Title: Thioredoxin domain containing 5 (TXNDC5) in Bos taurus

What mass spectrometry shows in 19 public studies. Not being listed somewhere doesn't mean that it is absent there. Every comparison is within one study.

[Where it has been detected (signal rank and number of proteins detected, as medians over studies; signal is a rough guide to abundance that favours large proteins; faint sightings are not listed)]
granulosa cells; #13 of 4100 (1 study)
corpus luteum; #100 of 1700 (1 study)
submandibular gland; #230 of 3100 (1 study)
endometrial epithelial cells; #240 of 1700 (1 study)
rumen epithelium; #330 of 3000 (1 study)
milk (Bos mutus with Bos taurus); #200 of 410 (1 study)
oocytes; #250 of 560 (1 study)
4-6 cell embryo; #440 of 1600 (1 study)
milk; #220 of 410 (1 study)
cumulus cells; #560 of 2100 (1 study)
8-12 cell embryo; #550 of 1600 (1 study)
cottage cheese (microbial community with Bos taurus); #400 of 700 (1 study)
MDBK cells (Bos taurus with Caprine alphaherpesvirus 1); #890 of 3100 (1 study)
MDBK cells; #900 of 3100 (1 study)
embryo; #690 of 1700 (1 study)
arcuate nucleus; #1100 of 4300 (1 study)
myoblasts; #1200 of 4800 (1 study)
kidney; #1300 of 5200 (1 study)
peripheral blood lymphocytes; #990 of 1900 (1 study)

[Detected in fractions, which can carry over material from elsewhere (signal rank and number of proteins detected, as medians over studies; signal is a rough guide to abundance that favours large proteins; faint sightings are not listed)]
ovarian medulla, decellularized extracellular matrix; #280 of 2200 (1 study)
oviduct, decellularized extracellular matrix; #350 of 2500 (1 study)
bone, guanidine HCl extract; #180 of 620 (1 study)
ovarian cortex, decellularized extracellular matrix; #310 of 1900 (1 study)
endometrium, decellularized extracellular matrix; #340 of 1900 (1 study)
heart, mitochondria; #1000 of 3500 (1 study)

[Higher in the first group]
conventional differentiation medium vs undifferentiated myoblasts in myoblast medium [primary bovine myoblast lines derived from skeletal muscle and expanded in culture]: 2.2-fold (n=2)

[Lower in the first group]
blastocyst vs 8-12 cell stage [pools of 4 in vivo-developed embryos from Holstein donor cows]: 5.3-fold (n=4)